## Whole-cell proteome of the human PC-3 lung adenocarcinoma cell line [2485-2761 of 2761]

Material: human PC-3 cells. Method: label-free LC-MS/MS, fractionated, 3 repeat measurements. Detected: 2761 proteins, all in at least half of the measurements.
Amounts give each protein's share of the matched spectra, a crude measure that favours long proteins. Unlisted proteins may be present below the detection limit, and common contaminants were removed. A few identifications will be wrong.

- YJU2 – Splicing factor YJU2	32 ppm
- ENPP1 – Ectonucleotide pyrophosphatase/phosphodiesterase family member 1	32 ppm
- UBE2T – Ubiquitin-conjugating enzyme E2 T	32 ppm
- SEC63 – Translocation protein SEC63 homolog	32 ppm
- DCP1A – mRNA-decapping enzyme 1A	32 ppm
- SPECC1L – Cytospin-A	32 ppm
- BAG3 – BAG family molecular chaperone regulator 3	32 ppm
- DCTN4 – Dynactin subunit 4	32 ppm
- BCAM – Basal cell adhesion molecule	32 ppm
- MYO1E – Unconventional myosin-Ie	32 ppm
- PSMB9 – Proteasome subunit beta type-9	32 ppm
- EPN2 – Epsin-2	32 ppm, seen in 2 of 3
- DOP1B – Protein DOP1B	32 ppm, seen in 2 of 3
- RAP1A – Ras-related protein Rap-1A	32 ppm, seen in 2 of 3
- NGDN – Neuroguidin	32 ppm, seen in 2 of 3
- LGALS1 – Galectin-1	32 ppm, seen in 2 of 3
- BAHCC1 – BAH and coiled-coil domain-containing protein 1	32 ppm, seen in 2 of 3
- MGST3 – Glutathione S-transferase 3, mitochondrial	32 ppm, seen in 2 of 3
- SEC61B – Protein transport protein Sec61 subunit beta	32 ppm, seen in 2 of 3
- MCTS1 – Malignant T-cell-amplified sequence 1	32 ppm, seen in 2 of 3
- MCFD2 – Multiple coagulation factor deficiency protein 2	32 ppm, seen in 2 of 3
- ACSS1 – Acetyl-coenzyme A synthetase 2-like, mitochondrial	32 ppm, seen in 2 of 3
- RPS11 – Small ribosomal subunit protein uS17	32 ppm, seen in 2 of 3
- CYB5A – Cytochrome b5	32 ppm, seen in 2 of 3
- RHEB – GTP-binding protein Rheb	32 ppm, seen in 2 of 3
- GRHL2 – Grainyhead-like protein 2 homolog	31 ppm, seen in 2 of 3
- PPP2R1B – Serine/threonine-protein phosphatase 2A 65 kDa regulatory subunit A beta isoform	31 ppm, seen in 2 of 3
- PPP4R3B – Serine/threonine-protein phosphatase 4 regulatory subunit 3B	31 ppm, seen in 2 of 3
- CD2BP2 – CD2 antigen cytoplasmic tail-binding protein 2	31 ppm, seen in 2 of 3
- RABEP2 – Rab GTPase-binding effector protein 2	31 ppm, seen in 2 of 3
- VPS33A – Vacuolar protein sorting-associated protein 33A	31 ppm, seen in 2 of 3
- SCFD2 – Sec1 family domain-containing protein 2	31 ppm, seen in 2 of 3
- USP34 – Ubiquitin carboxyl-terminal hydrolase 34	31 ppm, seen in 2 of 3
- NAPRT – Nicotinate phosphoribosyltransferase	31 ppm, seen in 2 of 3
- FLAD1 – FAD synthase	31 ppm, seen in 2 of 3
- ADO – 2-aminoethanethiol dioxygenase	31 ppm, seen in 2 of 3
- GNB1L – Guanine nucleotide-binding protein subunit beta-like protein 1	31 ppm, seen in 2 of 3
- PEX11B – Peroxisomal membrane protein 11B	31 ppm, seen in 2 of 3
- NUDT2 – Bis(5'-nucleosyl)-tetraphosphatase [asymmetrical]	31 ppm, seen in 2 of 3
- LGALSL – Galectin-related protein	31 ppm, seen in 2 of 3
- TIMM17B – Mitochondrial import inner membrane translocase subunit Tim17-B	31 ppm, seen in 2 of 3
- TEKT1 – Tektin-1	31 ppm, seen in 2 of 3
- ASH2L – Set1/Ash2 histone methyltransferase complex subunit ASH2	31 ppm, seen in 2 of 3
- PPT2 – Lysosomal thioesterase PPT2	31 ppm, seen in 2 of 3
- TTC9 – Tetratricopeptide repeat protein 9A	31 ppm, seen in 2 of 3
- ANKRD22 – Ankyrin repeat domain-containing protein 22	31 ppm, seen in 2 of 3
- DNTTIP1 – Deoxynucleotidyltransferase terminal-interacting protein 1	31 ppm, seen in 2 of 3
- GUK1 – Guanylate kinase	31 ppm, seen in 2 of 3
- H1-4 – Histone H1.4	31 ppm, seen in 2 of 3
- THEM6 – Protein THEM6	31 ppm, seen in 2 of 3
- NSMCE3 – Non-structural maintenance of chromosomes element 3 homolog	31 ppm, seen in 2 of 3
- PPIF – Peptidyl-prolyl cis-trans isomerase F, mitochondrial	31 ppm, seen in 2 of 3
- MRPL18 – Large ribosomal subunit protein uL18m	31 ppm, seen in 2 of 3
- POLE3 – DNA polymerase epsilon subunit 3	31 ppm, seen in 2 of 3
- UBE2C – Ubiquitin-conjugating enzyme E2 C	31 ppm, seen in 2 of 3
- TPP1 – Tripeptidyl-peptidase 1	31 ppm, seen in 2 of 3
- UBE2G1 – Ubiquitin-conjugating enzyme E2 G1	31 ppm, seen in 2 of 3
- STX16 – Syntaxin-16	31 ppm, seen in 2 of 3
- CLTB – Clathrin light chain B	31 ppm, seen in 2 of 3
- HPCAL1 – Hippocalcin-like protein 1	31 ppm, seen in 2 of 3
- HAX1 – HCLS1-associated protein X-1	31 ppm, seen in 2 of 3
- UBE2E2 – Ubiquitin-conjugating enzyme E2 E2	31 ppm, seen in 2 of 3
- TMED7 – Transmembrane emp24 domain-containing protein 7	31 ppm, seen in 2 of 3
- RASSF2 – Ras association domain-containing protein 2	31 ppm, seen in 2 of 3
- COMMD10 – COMM domain-containing protein 10	31 ppm, seen in 2 of 3
- XAGE2 – X antigen family member 2	31 ppm, seen in 2 of 3
- SMN1 – Survival motor neuron protein	31 ppm, seen in 2 of 3
- SNF8 – Vacuolar-sorting protein SNF8	31 ppm, seen in 2 of 3
- SLX9 – Ribosome biogenesis protein SLX9 homolog	31 ppm, seen in 2 of 3
- MFF – Mitochondrial fission factor	31 ppm, seen in 2 of 3
- CCNY – Cyclin-Y	31 ppm, seen in 2 of 3
- PQBP1 – Polyglutamine-binding protein 1	31 ppm, seen in 2 of 3
- RPP38 – Ribonuclease P protein subunit p38	31 ppm, seen in 2 of 3
- DHFR – Dihydrofolate reductase	31 ppm, seen in 2 of 3
- PDCD2L – Programmed cell death protein 2-like	31 ppm, seen in 2 of 3
- DRAP1 – Dr1-associated corepressor	31 ppm, seen in 2 of 3
- NUDT4 – Diphosphoinositol polyphosphate phosphohydrolase 2	31 ppm, seen in 2 of 3
- COA7 – Cytochrome c oxidase assembly factor 7	31 ppm, seen in 2 of 3
- DLG3 – Disks large homolog 3	31 ppm, seen in 2 of 3
- MAD1L1 – Mitotic spindle assembly checkpoint protein MAD1	31 ppm, seen in 2 of 3
- HSD17B7 – 3-keto-steroid reductase/17-beta-hydroxysteroid dehydrogenase 7	31 ppm, seen in 2 of 3
- DNAJC3 – DnaJ homolog subfamily C member 3	31 ppm, seen in 2 of 3
- CD99L2 – CD99 antigen-like protein 2	31 ppm, seen in 2 of 3
- ATXN10 – Ataxin-10	31 ppm, seen in 2 of 3
- PDCL3 – Phosducin-like protein 3	31 ppm, seen in 2 of 3
- EXOSC4 – Exosome complex component RRP41	31 ppm, seen in 2 of 3
- UMAD1 – UBAP1-MVB12-associated (UMA)-domain containing protein 1	31 ppm, seen in 2 of 3
- FAM114A1 – Protein NOXP20	25 ppm, seen in 2 of 3
- ASAP1 – Arf-GAP with SH3 domain, ANK repeat and PH domain-containing protein 1	25 ppm, seen in 2 of 3
- MYO9B – Unconventional myosin-IXb	25 ppm, seen in 2 of 3
- BRD3 – Bromodomain-containing protein 3	25 ppm, seen in 2 of 3
- SAMD4B – Protein Smaug homolog 2	25 ppm, seen in 2 of 3
- CRYBG2 – Beta/gamma crystallin domain-containing protein 2	25 ppm, seen in 2 of 3
- ROBO1 – Roundabout homolog 1	25 ppm, seen in 2 of 3
- TPX2 – Targeting protein for Xklp2	25 ppm, seen in 2 of 3
- SP1 – Transcription factor Sp1	25 ppm, seen in 2 of 3
- CUL2 – Cullin-2	25 ppm, seen in 2 of 3
- TNS1 – Tensin-1	25 ppm, seen in 2 of 3
- PUM2 – Pumilio homolog 2	25 ppm, seen in 2 of 3
- USP17L1 – Ubiquitin carboxyl-terminal hydrolase 17-like protein 1	25 ppm, seen in 2 of 3
- ARHGAP17 – Rho GTPase-activating protein 17	25 ppm, seen in 2 of 3
- SLC30A1 – Proton-coupled zinc antiporter SLC30A1	25 ppm, seen in 2 of 3
- CIT – Citron Rho-interacting kinase	25 ppm, seen in 2 of 3
- HECTD3 – E3 ubiquitin-protein ligase HECTD3	25 ppm, seen in 2 of 3
- WRNIP1 – ATPase WRNIP1	25 ppm, seen in 2 of 3
- GGA2 – ADP-ribosylation factor-binding protein GGA2	24 ppm, seen in 2 of 3
- PEX14 – Peroxisomal membrane protein PEX14	24 ppm, seen in 2 of 3
- ANKS1A – Ankyrin repeat and SAM domain-containing protein 1A	24 ppm, seen in 2 of 3
- WASL – Actin nucleation-promoting factor WASL	24 ppm, seen in 2 of 3
- PHKB – Phosphorylase b kinase regulatory subunit beta	24 ppm, seen in 2 of 3
- PAK4 – Serine/threonine-protein kinase PAK 4	24 ppm, seen in 2 of 3
- LYPLA1 – Acyl-protein thioesterase 1	24 ppm, seen in 2 of 3
- LEO1 – RNA polymerase-associated protein LEO1	24 ppm, seen in 2 of 3
- RETSAT – All-trans-retinol 13,14-reductase	24 ppm, seen in 2 of 3
- SPECC1 – Cytospin-B	24 ppm, seen in 2 of 3
- PPP1R9B – Neurabin-2	24 ppm, seen in 2 of 3
- TRRAP – Transformation/transcription domain-associated protein	24 ppm, seen in 2 of 3
- PPFIA1 – Liprin-alpha-1	24 ppm, seen in 2 of 3
- FAM169A – Soluble lamin-associated protein of 75 kDa	24 ppm, seen in 2 of 3
- DCAF8 – DDB1- and CUL4-associated factor 8	24 ppm, seen in 2 of 3
- POM121 – Nuclear envelope pore membrane protein POM 121	24 ppm, seen in 2 of 3
- SMG8 – Nonsense-mediated mRNA decay factor SMG8	24 ppm, seen in 2 of 3
- SUZ12 – Polycomb protein SUZ12	24 ppm, seen in 2 of 3
- POTEG – POTE ankyrin domain family member G	24 ppm, seen in 2 of 3
- TOX4 – TOX high mobility group box family member 4	24 ppm, seen in 2 of 3
- DLG5 – Disks large homolog 5	24 ppm, seen in 2 of 3
- IRF2BPL – Probable E3 ubiquitin-protein ligase IRF2BPL	24 ppm, seen in 2 of 3
- RAI1 – Retinoic acid-induced protein 1	24 ppm, seen in 2 of 3
- FAM50A – Protein FAM50A	24 ppm, seen in 2 of 3
- STK39 – STE20/SPS1-related proline-alanine-rich protein kinase	24 ppm, seen in 2 of 3
- AAMP – Angio-associated migratory cell protein	24 ppm
- GMPPB – Mannose-1-phosphate guanylyltransferase catalytic subunit beta	24 ppm
- RBM8A – RNA-binding protein 8A	24 ppm
- RACGAP1 – Rac GTPase-activating protein 1	24 ppm
- GPATCH8 – G patch domain-containing protein 8	24 ppm
- MED29 – Mediator of RNA polymerase II transcription subunit 29	24 ppm
- TAF4 – Transcription initiation factor TFIID subunit 4	24 ppm
- CHAMP1 – Chromosome alignment-maintaining phosphoprotein 1	24 ppm
- EIF4ENIF1 – Eukaryotic translation initiation factor 4E transporter	24 ppm
- RPL29 – Large ribosomal subunit protein eL29	24 ppm
- MCMBP – Mini-chromosome maintenance complex-binding protein	24 ppm
- SPAST – Spastin	24 ppm
- INTS9 – Integrator complex subunit 9	24 ppm
- ZFP91 – E3 ubiquitin-protein ligase ZFP91	24 ppm
- ZC3H14 – Zinc finger CCCH domain-containing protein 14	24 ppm
- EIF2B5 – Translation initiation factor eIF2B subunit epsilon	24 ppm
- ERC1 – ELKS/Rab6-interacting/CAST family member 1	24 ppm
- IMPACT – Protein IMPACT	24 ppm
- MAGI1 – Membrane-associated guanylate kinase, WW and PDZ domain-containing protein 1	24 ppm
- SQSTM1 – Sequestosome-1	24 ppm
- NDUFS8 – NADH dehydrogenase [ubiquinone] iron-sulfur protein 8, mitochondrial	24 ppm
- ARHGAP45 – Rho GTPase-activating protein 45	24 ppm
- RARS2 – Probable arginine--tRNA ligase, mitochondrial	24 ppm
- CCDC22 – Coiled-coil domain-containing protein 22	24 ppm
- NRBF2 – Nuclear receptor-binding factor 2	24 ppm
- PDSS2 – All trans-polyprenyl-diphosphate synthase PDSS2	24 ppm
- MALSU1 – Mitochondrial assembly of ribosomal large subunit protein 1	24 ppm
- TERF2IP – Telomeric repeat-binding factor 2-interacting protein 1	24 ppm
- SGSH – N-sulphoglucosamine sulphohydrolase	24 ppm
- FOXRED1 – FAD-dependent oxidoreductase domain-containing protein 1	24 ppm
- NPC1 – NPC intracellular cholesterol transporter 1	24 ppm
- RAB22A – Ras-related protein Rab-22A	24 ppm
- STRBP – Spermatid perinuclear RNA-binding protein	24 ppm
- NFATC2IP – NFATC2-interacting protein	24 ppm
- DNAH3 – Dynein axonemal heavy chain 3	24 ppm
- GFM2 – Ribosome-releasing factor 2, mitochondrial	24 ppm
- EFR3A – Protein EFR3 homolog A	24 ppm
- SLC33A1 – Acetyl-coenzyme A transporter 1	24 ppm
- ARHGAP27 – Rho GTPase-activating protein 27	24 ppm
- DKC1 – H/ACA ribonucleoprotein complex subunit DKC1	24 ppm
- ARHGEF1 – Rho guanine nucleotide exchange factor 1	24 ppm
- SYNJ1 – Synaptojanin-1	24 ppm
- PAPSS1 – Bifunctional 3'-phosphoadenosine 5'-phosphosulfate synthase 1	24 ppm
- KIF22 – Kinesin-like protein KIF22	24 ppm
- EIF2D – Eukaryotic translation initiation factor 2D	24 ppm
- PDP1 – [Pyruvate dehydrogenase [acetyl-transferring]]-phosphatase 1, mitochondrial	24 ppm
- GPAA1 – GPI-anchor transamidase component GPAA1	24 ppm, seen in 2 of 3
- VEZT – Vezatin	24 ppm, seen in 2 of 3
- CZIB – CXXC motif containing zinc binding protein	24 ppm, seen in 2 of 3
- MAP2K4 – Dual specificity mitogen-activated protein kinase kinase 4	24 ppm, seen in 2 of 3
- SLC39A7 – Zinc transporter SLC39A7	24 ppm, seen in 2 of 3
- CRELD2 – Protein disulfide isomerase CRELD2	24 ppm, seen in 2 of 3
- PAXBP1 – PAX3- and PAX7-binding protein 1	24 ppm, seen in 2 of 3
- NDUFB9 – NADH dehydrogenase [ubiquinone] 1 beta subcomplex subunit 9	24 ppm, seen in 2 of 3
- PKP4 – Plakophilin-4	24 ppm, seen in 2 of 3
- PTPN6 – Tyrosine-protein phosphatase non-receptor type 6	24 ppm, seen in 2 of 3
- INTS4 – Integrator complex subunit 4	24 ppm, seen in 2 of 3
- SENP3 – Sentrin-specific protease 3	24 ppm, seen in 2 of 3
- MTMR12 – Myotubularin-related protein 12	24 ppm, seen in 2 of 3
- SLC25A24 – Mitochondrial adenyl nucleotide antiporter SLC25A24	24 ppm, seen in 2 of 3
- CBS – Cystathionine beta-synthase	24 ppm, seen in 2 of 3
- LRFN2 – Leucine-rich repeat and fibronectin type-III domain-containing protein 2	24 ppm, seen in 2 of 3
- AGPS – Alkyldihydroxyacetonephosphate synthase, peroxisomal	24 ppm, seen in 2 of 3
- GSTT1 – Glutathione S-transferase theta-1	24 ppm, seen in 2 of 3
- WASF1 – Actin-binding protein WASF1	24 ppm, seen in 2 of 3
- AKT3 – RAC-gamma serine/threonine-protein kinase	24 ppm, seen in 2 of 3
- CHD8 – Chromodomain-helicase-DNA-binding protein 8	24 ppm, seen in 2 of 3
- RAC1 – Ras-related C3 botulinum toxin substrate 1	24 ppm, seen in 2 of 3
- ITM2C – Integral membrane protein 2C	24 ppm, seen in 2 of 3
- MAP7 – Ensconsin	24 ppm, seen in 2 of 3
- PLEKHF1 – Pleckstrin homology domain-containing family F member 1	24 ppm, seen in 2 of 3
- CSMD1 – CUB and sushi domain-containing protein 1	24 ppm, seen in 2 of 3
- EI24 – Etoposide-induced protein 2.4 homolog	24 ppm, seen in 2 of 3
- BCAP29 – B-cell receptor-associated protein 29	24 ppm, seen in 2 of 3
- MMTAG2 – Multiple myeloma tumor-associated protein 2	24 ppm, seen in 2 of 3
- TMEM230 – Transmembrane protein 230	24 ppm, seen in 2 of 3
- PPIL1 – Peptidyl-prolyl cis-trans isomerase-like 1	24 ppm, seen in 2 of 3
- IFITM2 – Interferon-induced transmembrane protein 2	24 ppm, seen in 2 of 3
- USP8 – Ubiquitin carboxyl-terminal hydrolase 8	24 ppm, seen in 2 of 3
- RPL35 – Large ribosomal subunit protein uL29	24 ppm, seen in 2 of 3
- MYCBP2 – E3 ubiquitin-protein ligase MYCBP2	24 ppm, seen in 2 of 3
- MRPL17 – Large ribosomal subunit protein bL17m	24 ppm, seen in 2 of 3
- ARHGAP21 – Rho GTPase-activating protein 21	24 ppm, seen in 2 of 3
- SDF2 – Stromal cell-derived factor 2	24 ppm, seen in 2 of 3
- TMEM106B – Transmembrane protein 106B	24 ppm, seen in 2 of 3
- SAP18 – Histone deacetylase complex subunit SAP18	24 ppm, seen in 2 of 3
- ACBD6 – Acyl-CoA-binding domain-containing protein 6	24 ppm, seen in 2 of 3
- APOO – MICOS complex subunit MIC26	24 ppm, seen in 2 of 3
- PTRH2 – Peptidyl-tRNA hydrolase 2, mitochondrial	24 ppm, seen in 2 of 3
- DNAJB6 – DnaJ homolog subfamily B member 6	24 ppm, seen in 2 of 3
- CSNK2B – Casein kinase II subunit beta	24 ppm, seen in 2 of 3
- NOL3 – Nucleolar protein 3	24 ppm, seen in 2 of 3
- MYD88 – Myeloid differentiation primary response protein MyD88	23 ppm, seen in 2 of 3
- NCOA5 – Nuclear receptor coactivator 5	23 ppm, seen in 2 of 3
- RAB13 – Ras-related protein Rab-13	23 ppm, seen in 2 of 3
- BCL2L1 – Bcl-2-like protein 1	23 ppm, seen in 2 of 3
- ZNF330 – Zinc finger protein 330	23 ppm, seen in 2 of 3
- MAP2K6 – Dual specificity mitogen-activated protein kinase kinase 6	23 ppm, seen in 2 of 3
- RBBP5 – Retinoblastoma-binding protein 5	23 ppm, seen in 2 of 3
- CASP4 – Caspase-4	23 ppm, seen in 2 of 3
- MPZL2 – Myelin protein zero-like protein 2	23 ppm, seen in 2 of 3
- NIFK – MKI67 FHA domain-interacting nucleolar phosphoprotein	23 ppm, seen in 2 of 3
- CNOT10 – CCR4-NOT transcription complex subunit 10	23 ppm, seen in 2 of 3
- HMGCL – Hydroxymethylglutaryl-CoA lyase, mitochondrial	23 ppm, seen in 2 of 3
- NUP37 – Nucleoporin Nup37	23 ppm, seen in 2 of 3
- NTMT1 – N-terminal Xaa-Pro-Lys N-methyltransferase 1	23 ppm, seen in 2 of 3
- SMAP1 – Stromal membrane-associated protein 1	23 ppm, seen in 2 of 3
- MAPRE3 – Microtubule-associated protein RP/EB family member 3	23 ppm, seen in 2 of 3
- ELAVL2 – ELAV-like protein 2	23 ppm, seen in 2 of 3
- MASTL – Serine/threonine-protein kinase greatwall	23 ppm, seen in 2 of 3
- C9orf78 – Splicing factor C9orf78	23 ppm, seen in 2 of 3
- CAMLG – Guided entry of tail-anchored proteins factor CAMLG	23 ppm, seen in 2 of 3
- STXBP6 – Syntaxin-binding protein 6	23 ppm, seen in 2 of 3
- GNB4 – Guanine nucleotide-binding protein subunit beta-4	23 ppm, seen in 2 of 3
- VPS33B – Vacuolar protein sorting-associated protein 33B	23 ppm, seen in 2 of 3
- CUEDC2 – CUE domain-containing protein 2	23 ppm, seen in 2 of 3
- C8orf33 – UPF0488 protein C8orf33	23 ppm, seen in 2 of 3
- SEH1L – Nucleoporin SEH1	23 ppm, seen in 2 of 3
- PKN1 – Serine/threonine-protein kinase N1	23 ppm, seen in 2 of 3
- RRP7A – Ribosomal RNA-processing protein 7 homolog A	23 ppm, seen in 2 of 3
- MRM2 – rRNA methyltransferase 2, mitochondrial	23 ppm, seen in 2 of 3
- FKBP14 – Peptidyl-prolyl cis-trans isomerase FKBP14	23 ppm, seen in 2 of 3
- OVCA2 – Esterase OVCA2	23 ppm, seen in 2 of 3
- CTTNBP2NL – CTTNBP2 N-terminal-like protein	23 ppm, seen in 2 of 3
- MLST8 – Target of rapamycin complex subunit LST8	23 ppm, seen in 2 of 3
- FAM168A – Protein FAM168A	23 ppm, seen in 2 of 3
- RTN4IP1 – NAD(P)H oxidoreductase RTN4IP1, mitochondrial	23 ppm, seen in 2 of 3
- PPP1R14B – Protein phosphatase 1 regulatory subunit 14B	23 ppm, seen in 2 of 3
- SAMM50 – Sorting and assembly machinery component 50 homolog	23 ppm, seen in 2 of 3
- ATPAF2 – ATP synthase mitochondrial F1 complex assembly factor 2	23 ppm, seen in 2 of 3
- ADSL – Adenylosuccinate lyase	23 ppm, seen in 2 of 3
- NDUFAF2 – NADH dehydrogenase [ubiquinone] 1 alpha subcomplex assembly factor 2	23 ppm, seen in 2 of 3
- H1-5 – Histone H1.5	23 ppm, seen in 2 of 3
- COMMD5 – COMM domain-containing protein 5	23 ppm, seen in 2 of 3
- HMGN3 – High mobility group nucleosome-binding domain-containing protein 3	23 ppm, seen in 2 of 3
- NUDT3 – Diphosphoinositol polyphosphate phosphohydrolase 1	23 ppm, seen in 2 of 3
- TCEAL4 – Transcription elongation factor A protein-like 4	23 ppm, seen in 2 of 3
- N4BP1 – NEDD4-binding protein 1	23 ppm, seen in 2 of 3
- SAMHD1 – Deoxynucleoside triphosphate triphosphohydrolase SAMHD1	23 ppm, seen in 2 of 3
- TMEM40 – Transmembrane protein 40	23 ppm, seen in 2 of 3
- PTRHD1 – Putative peptidyl-tRNA hydrolase PTRHD1	23 ppm, seen in 2 of 3
- NUBP1 – Cytosolic Fe-S cluster assembly factor NUBP1	23 ppm, seen in 2 of 3
- CBR4 – 3-oxoacyl-[acyl-carrier-protein] reductase	23 ppm, seen in 2 of 3
- MRPS28 – Small ribosomal subunit protein bS1m	23 ppm, seen in 2 of 3
- BLOC1S2 – Biogenesis of lysosome-related organelles complex 1 subunit 2	23 ppm, seen in 2 of 3
- LZTFL1 – Leucine zipper transcription factor-like protein 1	23 ppm, seen in 2 of 3
- RETREG3 – Reticulophagy regulator 3	23 ppm, seen in 2 of 3